**PG 33:1**

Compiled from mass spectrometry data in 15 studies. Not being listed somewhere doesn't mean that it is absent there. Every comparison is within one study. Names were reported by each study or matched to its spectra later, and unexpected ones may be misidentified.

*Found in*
- Huh-7 Lok cells (Homo sapiens)	2 studies
- skeletal muscle (Mus musculus)	2 studies
- GSC 8-11 cells (Homo sapiens)	1 study
- stool (Homo sapiens)	1 study
- feces (Mus musculus)	1 study
- sciatic nerve (Mus musculus)	1 study
- kidney (Mus musculus)	1 study
- heart (Mus musculus)	1 study
- distal colon (Rattus norvegicus)	1 study
- colon (Rattus norvegicus)	1 study
- intestinal neoplasm (Rattus norvegicus)	1 study
- cultured cells (Sinorhizobium meliloti)	1 study
- cultured cells (Streptococcus pyogenes)	1 study

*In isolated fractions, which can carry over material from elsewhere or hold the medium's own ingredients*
- gastrocnemius muscle, mitochondria (Rattus norvegicus)	1 study

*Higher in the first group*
- pSymB deletion vs wild type, in intracellular metabolites of Sinorhizobium meliloti Rm2011 cells grown in M9 minimal medium with sucrose: 3.1-fold (n=5)
- pSymA and pSymB double deletion vs wild type, in intracellular metabolites of Sinorhizobium meliloti Rm2011 cells grown in M9 minimal medium with sucrose: 2.5-fold (n=5)

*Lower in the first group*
- FabT mutant vs wild type, grown in THY-Tween, in Streptococcus pyogenes M28PF1 cultures in THY-Tween medium: 2-fold (n=4)
- high fat diet vs control diet, in CHCHD10 S55L heterozygous mice, in heart of 75-day-old mice: 1.6-fold (n=8)
- high fat diet vs control diet, in wild-type mice, in heart of 75-day-old mice: 1.8-fold (n=8)